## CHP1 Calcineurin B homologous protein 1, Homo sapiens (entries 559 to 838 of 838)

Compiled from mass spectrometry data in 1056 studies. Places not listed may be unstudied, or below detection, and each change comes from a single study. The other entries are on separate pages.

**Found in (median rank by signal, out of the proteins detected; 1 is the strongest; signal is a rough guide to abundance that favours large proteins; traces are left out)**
MM.1S cells  rank 3300 of 6400 (6 studies, 2800 to 4600)
ovarian clear cell carcinoma cells  rank 3200 of 6100 (1 study)
HMy2.C1R cells  rank 3600 of 7700 (1 study)
NCI-H660 cells  rank 4000 of 9500 (1 study)
fibroblasts (Homo sapiens with Human betaherpesvirus 5)  rank 3400 of 6900 (1 study)
iPSC-derived cardioids  rank 2800 of 4600 (1 study)
iPSC-derived neuronal cells  rank 3600 of 7600 (1 study)
CHME3 cells  rank 2600 of 3800 (1 study)
sperm  rank 3000 of 5000 (3 studies, 1800 to 5200)
T-ALL cells  rank 3600 of 7500 (1 study)
PLB-985 cells  rank 3200 of 5900 (1 study)
SW620 cells  rank 3600 of 7200 (2 studies, 2800 to 4400)
osteoblasts  rank 3600 of 7100 (1 study)
AML blasts  rank 3200 of 5800 (2 studies, 3000 to 3500)
ovarian tumor  rank 3600 of 7300 (3 studies, 3600 to 4000)
U937 cells  rank 3200 of 5800 (5 studies, 2100 to 3500)
bronchoalveolar lavage fluid  rank 2900 of 4600 (1 study)
OCI-AML5 cells  rank 3300 of 5900 (1 study)
CD34+ hematopoietic stem/progenitor cells  rank 3600 of 7000 (1 study)
skin tumor  rank 3500 of 6500 (1 study)
Ewing sarcoma xenograft tumors (Homo sapiens with Mus musculus)  rank 3200 of 5600 (1 study)
HepAD38 cells  rank 2900 of 4400 (1 study)
dental pulp stem cells  rank 2900 of 4400 (1 study)
OCI-Ly1 cells  rank 3900 of 7900 (1 study)
LM2 cells  rank 3800 of 7400 (1 study)
brainstem  rank 2800 of 4000 (1 study)
low-grade serous ovarian carcinoma cell lines  rank 3300 of 5500 (1 study)
MV4-11 cells  rank 3600 of 6700 (5 studies, 2700 to 3800)
fibroblasts (Homo sapiens with Murine respirovirus)  rank 3800 of 7300 (1 study)
OKF6/TERT1 cells  rank 2900 of 4100 (1 study)
exocrine pancreas  rank 3700 of 6700 (1 study)
NCI-H929 cells  rank 4200 of 8500 (1 study)
HFFF-TERT fibroblasts (Homo sapiens with human cytomegalovirus)  rank 3900 of 7300 (1 study)
Burkitt lymphoma tumor  rank 3200 of 4900 (1 study)
choroid plexus organoids  rank 3600 of 6300 (1 study)
high-grade glioma  rank 3100 of 4600 (1 study)
QBI-293 cells  rank 3900 of 7000 (1 study)
prostate cancer organoids  rank 3900 of 7100 (1 study)
testis  rank 3500 of 5700 (1 study)
pancreatic stroma  rank 3400 of 5300 (1 study)
iPSC-derived neural cells  rank 4300 of 8300 (1 study)
bone marrow plasma cells  rank 3600 of 5900 (1 study)
iPSC-derived midbrain progenitor cells  rank 3900 of 6700 (1 study)
HLE-B3 cells  rank 3200 of 4600 (1 study)
TIG-3 cells  rank 3900 of 6700 (1 study)
EOL-1 cells  rank 3700 of 5900 (1 study)
HFFF-TERT fibroblasts  rank 4000 of 6900 (2 studies, 3500 to 4600)
RC-K8 cells  rank 4300 of 7800 (1 study)
HFFF-TERT fibroblasts (Homo sapiens with Vaccinia virus)  rank 4100 of 6900 (2 studies, 3600 to 4600)
OPM-2 cells  rank 4400 of 8100 (1 study)
SW1463 cells  rank 4700 of 8600 (1 study)
LS174T cells  rank 3900 of 6000 (1 study)
exocrine pancreas parenchyma  rank 3900 of 5900 (1 study)
iPSC-derived endothelial cells  rank 4200 of 6700 (1 study)
MCF7 and T47D cells  rank 4400 of 7400 (1 study)
tumor  rank 4100 of 6200 (1 study)
lymphoma cell lines  rank 5000 of 9100 (1 study)
mammary xenograft tumor (Homo sapiens with Mus musculus)  rank 4800 of 8100 (1 study)
differentiated neural progenitor cells  rank 4100 of 5900 (1 study)
MOLT-4 cells  rank 4200 of 6100 (1 study)
LP-1 cells  rank 5000 of 8100 (1 study)
pancreatic neuroendocrine neoplasm  rank 4700 of 7000 (1 study)
VCaP cells  rank 4900 of 7100 (1 study)

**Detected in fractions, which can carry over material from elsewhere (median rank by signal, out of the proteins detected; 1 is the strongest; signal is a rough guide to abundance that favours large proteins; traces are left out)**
SUM159PT cells, lipid droplets  rank 40 of 620 (1 study)
HEK293T cells, REEP5-positive ER membrane vesicles  rank 120 of 3700 (1 study)
THP-1 macrophages, lipid droplets  rank 140 of 1600 (1 study)
SK-N-AS cells, plasma membrane  rank 230 of 4400 (1 study)
HEK293T cells, SEC61b-positive ER membrane vesicles  rank 150 of 1700 (1 study)
SK-N-BE(2)-C cells, plasma membrane  rank 290 of 4900 (1 study)
glioblastoma cells, mitochondria-associated membranes  rank 430 of 7500 (1 study)
NBL-S cells, plasma membrane  rank 380 of 4800 (1 study)
MCF10A cells, extracellular vesicles  rank 270 of 2100 (1 study)
Kelly cells, plasma membrane  rank 420 of 3400 (1 study)
SH-SY5Y cells, plasma membrane  rank 520 of 4600 (1 study)
HCT116 cells, nucleus  rank 540 of 4700 (1 study)
brain white matter, myelin  rank 540 of 4600 (1 study)
MCF7 cells, membrane and organelle fraction  rank 340 of 1800 (1 study)
NB-EBC1 cells, plasma membrane  rank 580 of 5000 (1 study)
lung adenocarcinoma cell lines, membranes  rank 410 of 2200 (1 study)
neuroblastoma xenograft, plasma membrane  rank 570 of 4300 (1 study)
ascites, extracellular vesicles  rank 480 of 2900 (1 study)
SHEP21N cells, membranes  rank 500 of 3200 (1 study)
U2OS cells, mitochondrial membranes  rank 580 of 3600 (1 study)
K562 cells, mitochondria  rank 560 of 3100 (1 study)
trophectoderm stem cells, extracellular vesicles  rank 490 of 2300 (1 study)
HEK293 cells, mitochondria  rank 860 of 6900 (3 studies, 820 to 990)
PNT2 cells, membranes  rank 580 of 3000 (1 study)
IMR-5 cells, plasma membrane  rank 720 of 4500 (1 study)
NLF cells, plasma membrane  rank 720 of 4300 (1 study)
HEK293T cells, microsomes  rank 890 of 6400 (1 study)
HT-1197 cells, amyloid fraction  rank 440 of 1500 (1 study)
HEK293T cells, lysosomes  rank 610 of 2600 (1 study)
vascular smooth muscle cells, extracellular vesicles  rank 760 of 3900 (1 study)
MRC-5 cells, membranes  rank 660 of 2800 (1 study)
myoblasts, membranes  rank 700 of 3000 (1 study)
umbilical vein endothelial cells, mitochondria  rank 700 of 2900 (1 study)
white matter, extracellular vesicles  rank 820 of 3500 (1 study)
DOK cells, migrasomes  rank 660 of 2300 (1 study)
NGP cells, plasma membrane  rank 1000 of 5500 (1 study)
K562 cells, mitochondria insoluble fraction  rank 740 of 2700 (1 study)
Caco-2 cells, membranes  rank 750 of 2600 (1 study)
SK-BR-3 cells, membranes  rank 740 of 2500 (1 study)
A549 cells, early endosomes (Homo sapiens with Influenza A virus)  rank 1300 of 7400 (1 study)
A549 cells, late endosomes (Homo sapiens with Influenza A virus)  rank 1300 of 7200 (1 study)
BEAS-2B cells, cytoplasm  rank 1000 of 3800 (1 study)
HEK293T cells, extracellular vesicles  rank 960 of 3400 (2 studies, 730 to 1200)
K562 cells, lysosomes  rank 1000 of 3700 (1 study)
MDA-MB-231 cells, nucleus  rank 1200 of 4600 (1 study)
retinal pigment epithelium, mitochondria-enriched fraction  rank 1100 of 4100 (1 study)
rhabdomyosarcoma cells, membranes  rank 1200 of 4500 (1 study)
engineered vascular tissue, soluble extract  rank 1600 of 8100 (1 study)
foreskin fibroblasts, nucleus  rank 1300 of 4500 (1 study)
IMR-90 cells, soluble fraction  rank 1600 of 7100 (1 study)
PC-3 cells, membranes  rank 1300 of 4600 (1 study)
cerebral cortex, microvessels  rank 1800 of 6100 (1 study)

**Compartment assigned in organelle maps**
endoplasmic reticulum  Flp-In 293 cells, liver, HEK293 cells, THP-1 cells, iNeurons, CFBE41o- cells, A549 cells
plasma membrane  MRC-5 cells, HFFF2 cells, fibroblasts, SGBS adipocytes, SGBS preadipocytes

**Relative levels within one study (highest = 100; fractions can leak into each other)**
urinary tract cancer cells 100, upper aerodigestive tract cancer cell lines 76, endometrium cancer cell lines 75, central nervous system cancer cell lines 74, down to haematopoietic and lymphoid cancer cell lines 30
HBMEC/ciB cells plasma membrane 100, HBMEC/ciB cells crude membranes 72, hCMEC/D3 cells plasma membrane 61, hCMEC/D3 cells crude membranes 45
Kupffer cells 100, hepatic stellate cells 63, hepatocytes 34, liver sinusoidal endothelial cells 27
foreskin fibroblasts 100, induced pluripotent stem cells 65, embryoid bodies 58
A-498 cells 100, Caki-1 cells 28, ECRF24 cells 20
SKM-1 cells 100, KG-1 cells 66, HL-60 cells 53, KG-1a cells 47, down to MV4-11 cells 19
SK-MEL-1 cells 100, G-361 cells 91, SK-MEL-3 cells 84, RPMI-7951 cells 43, down to A375 cells 33
SU.86.86 cells 100, KYSE-270 cells 33, TT cells 13, COR-L24 cells 10
foreskin fibroblasts 100, 2102Ep cells 49, embryonic stem cells 31
fractions of trophectoderm stem cells: extracellular vesicles 100, nanovesicles 29, whole 12
CAL-33 cells 100, SK-N-AS cells 57, HEK293T cells 47, Jurkat cells 33
NCI-H2030 cells 100, SK-MEL-147 cells 85, MCF7 cells 57, A431 cells 55, down to Jurkat cells 23
AsPC-1 cells 100, MIA PaCa-2 cells 74, HPAC cells 73, SW1990 cells 61, down to Panc 10.05 cells 10
GIN8 cells 100, astrocytes 72, GIN28 cells 71, GIN31 cells 40
GIN8 cells membranes 100, GIN28 cells membranes 58, GIN31 cells membranes 43, astrocytes membranes 31
IGROV1 cells 100, SK-OV-3 cells 55, JHOC-5 cells 53, CaOV3 cells 51, down to OVSAHO cells 22
fractions of neural stem cells: nucleus 100, whole 57, cytosol 45
fractions of HEK293T cells: REEP5-positive ER membrane vesicles 100, microsomes 9, whole 4
fractions of HEK293T cells: SEC61b-positive ER membrane vesicles 100, microsomes 18, whole 7
fractions of MDA-MB-231 cells: large extracellular vesicles 100, motile vesicles 89, blebbisomes 83, small extracellular vesicles 45

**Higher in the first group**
PeS-9 (4 µM, 48 h) vs DMSO vehicle [human 22Rv1 prostate cancer cells]: 2.3x (n=3)
vemurafenib (24 h) vs untreated [human A375 melanoma cells]: 1.6x (n=3)
SARS-CoV-2 infection vs mock [primary human brain astrocytes cultured from healthy cortical tissue]: 1.4x (n=3)
HIV-1 and SARS-CoV-2 co-infection vs mock [primary human brain astrocytes cultured from healthy cortical tissue]: 1.4x (n=3)
EBV infection (2 days) vs uninfected [primary B cells isolated from human peripheral blood and cultured]: 1.5x (n=3)
EBV infection (4 days) vs uninfected [primary B cells isolated from human peripheral blood and cultured]: 1.8x (n=3)
EBV infection (7 days) vs uninfected [primary B cells isolated from human peripheral blood and cultured]: 1.9x (n=3)
EBV infection (14 days) vs uninfected [primary B cells isolated from human peripheral blood and cultured]: 1.7x (n=3)
EBV infection (28 days) vs uninfected [primary B cells isolated from human peripheral blood and cultured]: 1.9x (n=3)
24 h after induction vs uninduced, both DMSO vehicle [chromatin fraction of human BLaER1 cells]: 2.6x (n=3)
adipogenic differentiation (14 days) vs undifferentiated [human bone marrow-derived mesenchymal stromal cells expanded in culture]: 1.8x (n=5)
1% O2 vs 20% O2 for 7 days [primary human coronary artery endothelial cells cultured for 7 days]: 1.6x (n=5)
cortical organoids (IDMA medium) vs undifferentiated iPSCs [10-week cortical organoids differentiated from human induced pluripotent stem cells vs human induced pluripotent stem cells (UCLiOO017-A-1 line)]: 1.8x (n=3)
p53 and p62 double knockdown vs control shRNA [cultured human cancer cells carrying mutant p53 R273H]: 1.5x (n=2)
covalent PIN1 inhibitor CL41 vs DMSO [cultured human cells]: 1.5x (n=2)
covalent PIN1 inhibitor CL71 vs DMSO [cultured human cells]: 1.5x (n=2)
Torin plus ATR inhibitor vs Torin alone [cultured human cells (FamC set)]: 1.3x (n=4)
Barrett's esophagus vs normal esophagus [esophageal biopsies from humans]: 2.7x (n=5)
neoplastic parenchyma vs histologically healthy acinar parenchyma [microdissected parenchymal regions of pancreas from pancreatic ductal adenocarcinoma patients]: 2.1x (n=9)
YRDC knockdown vs control knockdown, both in high threonine medium [human GSC456 glioblastoma stem cells]: 1.8x (n=4)
BRG1 knockout after 8 months vs early time point [human HCT116 colorectal cancer cells]: 1.4x (n=2)
auranofin vs untreated control [human HCT116 colorectal carcinoma cells]: 2.7x (n=3)
chronic heat stress 39 °C for 4 days vs 37 °C, wild type [human HEK293T cells]: 1.6x (n=3)
MLN4924 vs DMSO in cysteine-free medium [human HEK293T cells]: 1.5x (n=4)
serum-free substitute vs fetal bovine serum at seeding, 1 week culture [3D spheroids of primary human hepatocytes]: 2.1x (n=4)
serum-free substitute vs fetal bovine serum at seeding, 2 weeks culture [3D spheroids of primary human hepatocytes]: 2.3x (n=4)
sodium butyrate (0.5 mM, 5 days) vs undifferentiated [human HL-60 clone 15 cells]: 1.7x (n=4)
sodium butyrate plus IL-5 (5 days) vs undifferentiated [human HL-60 clone 15 cells]: 2.1x (n=4)
MERS-CoV infection (24 h) vs mock [human Huh7 hepatoma cells]: 1.4x (n=3)
Inflachromene (5 days) vs untreated [proliferative early-passage human IMR90 lung fibroblasts]: 1.5x (n=3)
day 14 of neuronal induction vs undifferentiated iPSCs [human iPSC-derived cells carrying doxycycline-inducible NGN2, cultured feeder-free]: 1.8x (n=3)
day 17 of differentiation vs day 0 [human induced pluripotent stem cells differentiated into keratinocytes in culture]: 1.5x (n=5)
day 5 vs day 0 of doxycycline-induced NGN3 differentiation [human NGN3-inducible iPSC-derived neurons (NGN3m line) differentiated in culture]: 2.5x (n=3)
day 4 of differentiation vs day 0 iPSCs [human Ff-I01 iPSCs differentiated into hepatocyte-like cells in 2D culture]: 2.5x (n=2)
day 7 of differentiation vs day 0 iPSCs [human Ff-I01 iPSCs differentiated into hepatocyte-like cells in 2D culture]: 3x (n=3)
day 9 of differentiation vs day 0 iPSCs [human Ff-I01 iPSCs differentiated into hepatocyte-like cells in 2D culture]: 3.1x (n=3)
day 11 of differentiation vs day 0 iPSCs [human Ff-I01 iPSCs differentiated into hepatocyte-like cells in 2D culture]: 2.8x (n=3); this study has 3 more such comparisons
activation for 18 h vs unstimulated [human Jurkat T cells]: 1.5x (n=3)
pitavastatin (24 h) vs DMSO, in BRAF-inhibitor resistant cells [human K029A melanoma cells]: 1.3x (n=3)
day 15 of differentiation vs day 0, wild type [human LUHMES cells differentiated towards neurons in culture]: 1.7x (n=3)
CL1-5 cell line vs CL1-0 cell line [membrane proteins from human lung adenocarcinoma cell lines]: 2.4x (n=3)
M1 macrophages vs monocytes [monocyte-derived myeloid cells from healthy human blood donors vs monocytes from healthy human blood donors]: 2.2x (n=3)
M2 macrophages vs monocytes [monocyte-derived myeloid cells from healthy human blood donors vs monocytes from healthy human blood donors]: 2.2x (n=3)
FGF2 (24 h) vs control [human MCF-7 breast cancer cells]: 1.7x (n=3)
long-term estrogen-deprived (LTED) vs parental, both serum-starved and unstimulated [human MCF7 breast cancer cells]: 1.7x (n=3)
long-term estrogen-deprived (LTED) cells in their own estrogen-free medium vs parental cells in normal medium [human MCF7 breast cancer cells]: 2x (n=3)
MDA-MB-231 triple-negative breast cancer cells vs non-tumorigenic MCF-10A cells [human MDA-MB-231 breast cancer cells vs human MCF-10A breast epithelial cells]: 2.4x (n=9)
formalin-fixed paraffin-embedded vs fresh frozen preservation [WHO grade I meningioma tumour tissue from patients]: 3.1x (n=8)
E14 (1 µM, 18 h) vs DMSO [human MM.1S multiple myeloma cells]: 1.7x (n=4)
IGF1 supplementation vs none, day 3 of differentiation [primary human myotubes differentiated in culture from skeletal muscle myoblasts in serum-free medium]: 1.9x (n=4)
IGF1 supplementation vs none, day 5 of differentiation [primary human myotubes differentiated in culture from skeletal muscle myoblasts in serum-free medium]: 1.9x (n=4)
IGF1 supplementation vs none, day 7 of differentiation [primary human myotubes differentiated in culture from skeletal muscle myoblasts in serum-free medium]: 1.7x (n=4)
IGF1 supplementation vs none, day 8 of differentiation [primary human myotubes differentiated in culture from skeletal muscle myoblasts in serum-free medium]: 1.6x (n=4); this study has 4 more such comparisons
3 nM carfilzomib (16 h) vs DMSO [human OPM2 multiple myeloma cells]: 1.3x (n=3)
10 µM TBBPS vs DMSO (8 days) [in vitro differentiated human SGBS adipocytes]: 1.6x (n=4)
differentiated vs undifferentiated, wild type [human SH-SY5Y neuroblastoma cells]: 1.7x (n=3)
retinoic acid then retinoic acid plus TPA in 3% FBS for 6 days vs undifferentiated [human SH-SY5Y neuroblastoma cells]: 2.1x (n=3)
differentiation for 10 days vs undifferentiated, wild type [human SH-SY5Y neuroblastoma cells]: 2.4x (n=3)
10-fold excess cysteine vs complete medium (24 h) [human SKBR3 cells]: 1.6x (n=3)
CDS2 knockout vs control sgRNA [human SK-MEL-2 melanoma cells]: 1.5x (n=4)
chronic vs acute stimulation at day 6 [in vitro stimulated primary human T cells]: 2.7x (n=3)
PMA-differentiated M0 macrophages vs undifferentiated THP-1 monocytes [PMA-differentiated human THP-1 macrophages vs human THP-1 cells]: 3.5x (n=3)
prostratin vs untreated [human U1 promonocytic cells latently infected with HIV-1]: 1.6x (n=3)
temozolomide for 6 days vs untreated [human U251 glioblastoma cells under continuous temozolomide treatment]: 1.6x (n=5)
temozolomide for 10 days vs untreated [human U251 glioblastoma cells under continuous temozolomide treatment]: 1.5x (n=5)
1 nM R1881 for 28 h vs DMSO [human VCaP prostate cancer cells after 2 days in hormone-deprived medium]: 1.8x (n=3)

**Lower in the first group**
3D culture vs 2D culture [human C3A hepatocellular carcinoma cells]: 1.8x (n=3)
AML1-ETO-positive vs AML1-ETO-negative AML [CD34+ bone marrow cells from adults with acute myeloid leukemia]: 3.7x (n=4)
Torin vs DMSO [cultured human cells (FamC set)]: 1.6x (n=4)
gefitinib-resistant HCC827/GR vs parental HCC827 [human HCC827 lung adenocarcinoma cells]: 10x (n=3)
CSC-enriched spheroids in serum-free 3D culture vs adherent parental cells in serum-containing medium [human HCT116 colorectal cancer cells]: 5.8x (n=3)
BI03058451 (1 µM, 24 h) vs DMSO [human HEK293 cells]: 1.3x (n=3)
iPSC 201B7 vs parental dermal fibroblasts [human induced pluripotent stem cells 201B7 vs human dermal fibroblasts HDF1388 in culture]: 1.7x (n=3)
day 60 vs day 5 of maturation, cTnC D65A mutant [human iPSC-derived cardiomyocytes]: 4.7x (n=3)
M2a (M-CSF, then IL-4 and IL-13) vs M1 (GM-CSF, then LPS and IFN-γ) [primary human monocyte-derived macrophages differentiated in vitro from blood CD14+ monocytes]: 2.8x (n=4)
M2c (M-CSF, then IL-10) vs M1 (GM-CSF, then LPS and IFN-γ) [primary human monocyte-derived macrophages differentiated in vitro from blood CD14+ monocytes]: 5.2x (n=4)
ALKAL2 with lorlatinib vs ALKAL2 alone, 24 h [human NB1 neuroblastoma cells]: 1.3x (n=2)
signet ring carcinoma cells vs non-cancerous epithelial cells [laser-microdissected cells from formalin-fixed prostate tissue of a patient with signet ring cell carcinoma]: 1.9x (n=3)
STAU1 knockdown vs control [human RD embryonal rhabdomyosarcoma cells]: 1.6x (n=3)
day 8 vs day 0 of neuronal induction, 2D culture [human ReNcell neural stem cells differentiated into neurons]: 1.3x (n=2)
500 nM decitabine vs untreated [human SKOV3-IP1 ovarian cancer cells]: 2.3x (n=3)
H2O2 (60 min) vs untreated [chromatin fraction of human U2OS cells]: 1.5x (n=4)

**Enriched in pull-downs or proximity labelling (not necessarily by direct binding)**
HA-ATL3 pull-down vs HA tag alone, mock-infected [anti-HA pull-downs from human A549 cells constitutively expressing HA-tagged proteins]: 13x (n=4)
HA-calnexin pull-down vs HA tag alone, mock-infected [anti-HA pull-downs from human A549 cells constitutively expressing HA-tagged proteins]: 93x (n=4)
HA-SARS-CoV-2 ORF3 pull-down vs control pull-down [anti-HA pull-downs from human A549 cells expressing HA-tagged viral proteins]: 3.2x (n=4)
calnexin-HA pull-down vs untagged-cell pull-down, mock-infected [anti-HA pull-downs of ER-enriched post-mitochondrial fractions from human A549 cells]: 5.6x (n=6)
V5-FFAR2 pull-down vs V5-EGFP pull-down, both after IFNα [anti-V5 pull-downs from human A549 cells expressing doxycycline-induced V5-tagged proteins]: quantified only in FFAR2 IFN (n=3)
GFP-ERCC1 R156W pull-down vs GFP alone, untreated [anti-GFP pull-downs from human ERCC1-deficient cells expressing GFP constructs]: 2.4x (n=4)
GFP-ERCC1 R156W pull-down vs GFP alone, after UV [anti-GFP pull-downs from human ERCC1-deficient cells expressing GFP constructs]: 4.1x (n=4)
CD47 pull-down vs control vector [anti-HA pull-downs from human glioblastoma cells]: 4.5x (n=3)
CD47 delta TM pull-down vs control vector [anti-HA pull-downs from human glioblastoma cells]: 2.2x (n=4)
RPN1-biotin pull-down vs untagged wild-type control, not cross-linked [streptavidin pull-downs from human HCT116 cells]: 2.1x (n=2)
wild-type Sec61b pull-down vs control pull-down [Sec61b pull-downs from human HEK293 cells]: 8x (n=2)
wild-type Sec61b pull-down with ER stress-inducing drug vs control pull-down [Sec61b pull-downs from human HEK293 cells]: 8.6x (n=2)
TurboID-CFTR WT pull-down vs non-transfected cells [streptavidin pull-downs of biotinylated proteins from human HEK293 cells]: quantified only in TurboID-CFTR WT (n=4)
SLC6A8 wild-type pull-down vs GFP alone [Strep-Tactin pull-downs from human HEK293 Jump-In cells expressing Strep-HA tagged bait]: 56x (n=2)
CPOX-HA pull-down vs mock [anti-HA pull-downs from human HEK293 cells]: 2.6x (n=4)
biotinylated glycoproteins vs non-biotinylated background, parental cells [cell surface of human 293T cells]: 110x (n=4)
biotinylated glycoproteins vs non-biotinylated background, TECPR2 mutant cells [cell surface of human 293T cells]: 130x (n=4)
FAM134B BiCAP pull-down vs control vector pull-down, both with Torin 1 [anti-GFP BiCAP pull-downs from human HEK293T cells co-expressing V1 and V2 constructs]: 4.3x (n=3)
SFB-FAM134B pull-down vs SFB-empty pull-down, both with non-targeting siRNA [pull-downs of SFB-tagged proteins from human HEK293T cells]: 6.4x (n=3)
PLD3-FLAG pull-down vs untagged PLD3 control [anti-FLAG pull-downs from human HEK293T cells co-expressing PLD3 and FICD]: 9.7x (n=3)
FICD-FLAG pull-down vs untagged FICD control [anti-FLAG pull-downs from human HEK293T cells co-expressing FICD and PLD3]: 4.8x (n=3)
TOMM22-FLAG pull-down vs empty vector pull-down [anti-FLAG pull-downs from mitochondria of human HEK293T cells]: 2.2x (n=4)
TurboID-TMEM120A vs TurboID-NES [streptavidin pull-downs from ER membrane fractions of human HEK293T cells treated with oleic acid]: 7.8x (n=3)
FLAG-BAD pull-down vs empty vector pull-down [anti-FLAG pull-downs from human HKE3 colon cancer cells]: 2.9x (n=6)
ATG7(2) pull-down vs empty vector pull-down [anti-FLAG pull-downs from human Huh7 cells]: 2.9x (n=3)
ATG7(2) pull-down vs uninduced control pull-down [anti-FLAG pull-downs from human Huh7 cells]: 2.5x (n=3)
mEGFP-SEC22B pull-down vs mEGFP alone pull-down [GFP-Trap pull-downs from lentivirally transduced human HUVECs]: 23x (n=3)
APH1A-miniTurbo pull-down vs GFP-miniTurbo, both DMSO [streptavidin pull-downs of miniTurbo proximity labelling in human KBM7 cells]: 3.6x (n=3)
galectin-9 IP vs isotype IgG IP [anti-galectin-9 immunoprecipitates from human monocyte-derived dendritic cells vs anti-IgG isotype control immunoprecipitates from human monocyte-derived dendritic cells]: quantified only in Gal9 IP (n=3)
HA-tagged wild-type ClC-5 pull-down vs control pull-down [anti-HA pull-downs from human renal proximal tubule epithelial cells with CLCN5 deleted]: 2.3x (n=3)
NS4A BioID vs negative control [BioID proximity-labelled proteins from human T-REx HEK293 cells]: 13x (n=4)
Myc-PKC alpha wild-type pull-down vs empty vector pull-down [anti-Myc pull-downs from human U87MG glioblastoma cells transfected with Myc-tagged PKC alpha constructs]: 2.8x (n=3)
Cav-1 pull-down vs IgG isotype control pull-down [anti-Cav-1 pull-downs from human XG-21 myeloma cells vs anti-IgG isotype control pull-downs from human XG-21 myeloma cells]: quantified only in Cav-1 IP (n=5)

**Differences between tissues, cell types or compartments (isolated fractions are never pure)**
membrane/organelle fraction vs cytosol, resting cells [Homo sapiens CD4+ T cells]: 6.5x higher (n=3)
isolated cerebral vessels vs bulk cortical tissue [cortical brain tissue of healthy adult humans]: 3.5x higher (n=4)
embryonic stem cells vs foreskin fibroblasts [Homo sapiens]: 2.7x lower (n=3)
fibroblasts vs iPSCs [Homo sapiens]: 1.5x higher (n=3)
foreskin fibroblasts vs H9 embryonic stem cells [Homo sapiens]: 1.6x higher (n=3)
foreskin fibroblasts vs HS980 embryonic stem cells [Homo sapiens]: 1.5x higher (n=3)
nuclear vs cytoplasmic fraction, mock-infected [Homo sapiens foreskin fibroblasts]: 1.8x higher (n=3)
HBMEC/ciB vs hCMEC/D3 plasma membrane [Homo sapiens plasma membrane]: 1.6x higher (n=3)
immortalized HCMEC/D3 cells vs primary HBMVEC [Homo sapiens]: 2x lower (n=3)
HCT116 vs HCT15 cells, both with BSA vehicle [Homo sapiens]: 1.7x higher (n=6)
microsomes vs cell lysate [human HEK293T cells expressing cleavable epitope-tagged REEP5]: 2.4x higher (n=3)
microsomes vs cell lysate [human HEK293T cells expressing cleavable epitope-tagged SEC61b]: 2x higher (n=3)
hepatic stellate cells vs hepatocytes [Homo sapiens]: 1.9x higher (n=3)
HT-29 cells vs iPSCs [Homo sapiens]: 1.5x higher (n=3)
KURAMOCHI vs OVSAHO cells [Homo sapiens]: 1.7x higher (n=6)
low-density vs normal-density neutrophils, both from G-CSF-treated donors [Homo sapiens]: 3.6x lower (n=6)
MCF-7 vs HEK293 cells [Homo sapiens]: 3.9x higher (n=3)
MoVes vs small EVs [extracellular vesicles from human MDA-MB-231 breast cancer cells]: 2x higher (n=3)
nucleus vs whole cell input [human neural stem cells]: 1.7x higher (n=4)
nucleus vs cytosol [human neural stem cells]: 2.2x higher (n=4)
hSYN1::dTomato+ neurons vs SOX2::EGFP+ progenitors at day 40 [Homo sapiens]: 1.3x higher (n=3)
hSYN1::dTomato+ neurons vs SOX2::EGFP+ progenitors at day 120 [Homo sapiens]: 1.3x higher (n=3)
islets vs exocrine tissue, non-pregnant [Homo sapiens]: 1.6x higher (n=6)
extracellular vesicles vs whole cell lysate [Homo sapiens trophectoderm stem cells]: 9x higher (n=6)

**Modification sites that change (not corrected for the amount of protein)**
K19 ubiquitylation (GlyGly on lysine) (Q99653): atrial fibrillation vs sinus rhythm [left atrial appendage tissue of patients undergoing cardiac valve surgery]: 1.7x higher (n=3)
T7 phosphorylation (Q99653): vvDD-IL2 vaccinia virus infection vs mock [human PANC-1 pancreatic carcinoma cells]: 1.7x lower (n=4)
T7 phosphorylation (Q99653): differentiated adipocytes (solvent) vs preadipocytes [differentiated human SGBS adipocytes at day 12 vs human SGBS preadipocytes]: 5.7x higher (n=4)
T7 phosphorylation (Q99653): MRTX1257 (72 h) vs DMSO [human SW837 colorectal cancer cells]: 1.9x higher (n=4)